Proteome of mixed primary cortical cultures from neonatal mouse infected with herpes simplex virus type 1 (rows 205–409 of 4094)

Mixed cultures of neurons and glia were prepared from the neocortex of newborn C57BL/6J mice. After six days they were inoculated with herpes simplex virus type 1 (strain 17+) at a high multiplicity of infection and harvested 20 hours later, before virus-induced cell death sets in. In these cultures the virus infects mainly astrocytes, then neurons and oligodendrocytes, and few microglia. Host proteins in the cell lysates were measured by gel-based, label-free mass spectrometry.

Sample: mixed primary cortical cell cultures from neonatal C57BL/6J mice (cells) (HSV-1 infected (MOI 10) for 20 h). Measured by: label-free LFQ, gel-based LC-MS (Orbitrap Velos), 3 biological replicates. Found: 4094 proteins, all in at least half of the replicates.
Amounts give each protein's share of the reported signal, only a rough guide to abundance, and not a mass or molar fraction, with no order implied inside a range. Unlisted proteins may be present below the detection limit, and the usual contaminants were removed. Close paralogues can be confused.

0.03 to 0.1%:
Aars1; Abat; Acad9; Acadl; Acat2; Acot1; Acox1; Actn1; Actr2; Actr3; Afg2a; Akr1a1; Akr1b1; Anp32a; Anxa2; Ap2a2; Arf1/Arf3; Arpc2; Arpc3; Arpc4; Atic; Atp1a1; Atp1a3; Atp2a2; Atp5f1d.
Atp5me; Atp5mf; Atp6v1b2; Basp1; Blmh; Cand1; Caprin1; Cbr1; Cbx3; Cdc42; Ckap4; Coro1c; Cox6c; Csnk2a1; Ctsb; Cycs; Dars1; Dcx; Ddost; Ddx39b; Ddx5; Dhrs1; Dhx15; Dlst; Dnpep.
Dpysl4; Eftud2; Eif3a; Eif5a; Elavl1; Ephx1; Eprs1; Erp29; Etfa; Etfb; Ezr; Fabp5; Fh; Ftl1; Gars1; Glg1; Gnai2; Gnao1; Gsta4; Hadh; Hadhb; Hmgb3; Hnrnpc; Hnrnpf; Hnrnpl.
Hnrnpr; Hnrnpu; Hsd17b4; Hsph1; Ide; Idh2; Ilf3; Ipo5; Kif5b; Lamp1; Lgals1; Lrp1; Macroh2a1; Map2; Mapk1; Mapre1; Marcks; Matr3; Mif; Mtch2; Mthfd1; Myh9; Myl6; Nap1l4; Ncam1.
Ndufa9; Ndufs2; Ndufs3; Nln; Nono; Nudc; Nudt21; Ogdh; Otub1; Pcbp2; Pcyox1; Pea15; Pfn1; Pfn2; Pgd; Pgls; Pgrmc1; Phb1; Phb2; Ppp1ca; Ppp2cb; Prdx3; Prdx4; Prep; Prkcsh.
Prmt1; Prpf19; Prpf8; Psma1; Psma3; Psma4; Psmb1; Psmb2; Psmb3; Psmd11; Psmd13; Psmd3; Ptbp1; Ptbp2; Ptma; Rab11b; Rab14; Rab1a; Rab2a; Rac1/Rac2; Rack1; Rbbp4; Rbmxl1; Rpl12; Rpl14.
Rpl18; Rpl22; Rpl27; Rpl3; Rpl4; Rpl5; Rpl7; Rpl7a; Rpl8; Rplp2; Rps13; Rps15a; Rps2; Rps9; Rtn1; Rtn4; Ruvbl1; Ruvbl2; Scarb2; Scrn1; Sdhb; Septin11; Septin2; Septin7; Serpinh1.
Sfn; Shmt2; Slc25a11; Slc3a2; Snd1; Snrpd1; Sod2; Srsf1; Srsf3; Ssb; St13; Thop1; Tln1; Top2b; Tpr; Tpt1; Tsn; Tubb3; Tubb5; Txn; Txnrd1; Ube2n; Uchl1; Uggt1; Ugp2.
Uqcrb; Vars1; Vcl; Vps35; Ybx1.